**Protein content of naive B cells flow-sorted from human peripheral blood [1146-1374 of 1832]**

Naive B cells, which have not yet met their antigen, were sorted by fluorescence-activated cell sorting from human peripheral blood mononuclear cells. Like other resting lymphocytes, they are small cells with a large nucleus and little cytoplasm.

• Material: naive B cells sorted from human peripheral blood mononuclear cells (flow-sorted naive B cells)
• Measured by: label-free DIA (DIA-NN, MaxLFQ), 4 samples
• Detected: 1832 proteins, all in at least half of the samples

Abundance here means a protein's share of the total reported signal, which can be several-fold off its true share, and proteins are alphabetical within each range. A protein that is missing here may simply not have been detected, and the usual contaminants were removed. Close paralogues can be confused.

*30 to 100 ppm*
AARS1; ABCF1; ACAP2; ACBD3; ACSF3; ACTG2; ADRM1; ADSL; ADSS2; AFG3L2; AKAP8; ALDH2; ALDH3A2; ALDH5A1.
ALDH6A1; AMY2A; AP2A1; AP2M1; AP3B1; AP3S1; APOOL; ARHGAP9; ATAD3A; ATP1A1; ATP5ME; ATXN2L; BANK1; BAX.
BCKDHA; BIN2; CALU; CARS1; CCDC6; CCS; CD53; CD72; CDKN2AIP; CDS2; CELF2; CIAPIN1; CLNS1A; CMPK1.
CNPY3; COPG1; COPZ1; CORO7; COX6C; CPT1A; CSTF2; CYB561A3; CYB5R1; CYBB; DAD1; DCTN2; DDI2; DDOST.
DDX19A/DDX19B; DDX21; DDX3X; DHRS1; DIAPH1; DMAP1; DOCK8; DPF2; DYNC1H1; ECI1; EIF2A; EIF2S2; EIF4G1; EIF5B.
ELF1; ELMO1; ENOPH1; EPB41L2; EPPK1; ERAP1; FEN1; FGD2; FLOT1; FTH1; GAA; GABPA; GART; GCN1.
GMPPB; GMPR2; GMPS; GRK6; GSDMD; HAGH; HDDC3; HEBP1; HIP1R; HLA-DPA1; HYOU1; IL1RN; IL36G; IL37.
ISOC1; KARS1; KCNAB2; KIF13B; KTN1; KYAT3; LACTB; LONP1; LRBA; MAP2K2; MAP3K2; MARS1; MESD; METAP2.
MOB3A; MOGS; MPO; MUCL1; MX2; MYH16; MYH2; NAA10; NAPA; NEDD8; NEK9; NELFA; NIF3L1; NIT1.
NIT2; NOLC1; NSUN2; NT5E; NUBP1; NUCB1; NUDT3; NUP107; OAS2; OGA; OSBP; OTUD4; PALM2AKAP2; PBDC1.
PDE12; PDXK; PECAM1; PGRMC2; PITPNB; PLBD1; PLPBP; POLR2A; POLR2C; PPA1; PPAT; PPIH; PPM1G; PPP1CC.
PPP1R12A; PRCP; PRDX4; PRPF31; PRPF4; PRPF6; PSMC3; PSMC4; PSMD1; PSMD12; PSMD8; PTBP3; PTPN1; PYGB.
PYGL; RAB21; RAB35; RAE1; RALGPS2; RANBP2; RBM17; RBM22; REEP5; REL; REXO2; RFC2; RFX5; RPL32.
RPL36; RRBP1; RUNX3; S100A4; SAFB; SAR1A; SARS2; SCPEP1; SEC61B; SELL; SEPTIN2; SERPINB6; SH3BP1; SH3KBP1.
SKIC8; SMARCA2; SMCHD1; SNRPD2; SNX17; SNX3; SRPRB; SSRP1; SUCLA2; SYNCRIP; TAP1; TECR; TERF2IP; TFG.
THYN1; TMED10; TRA2A; TXNDC17; TXNL1; TXNRD1; UBA3; UBQLN1; UCHL5; UFL1; UQCRB; USO1; VPS13C; VPS35.
WDR5; WDR77; XPO1; XRN2; ZC3HAV1.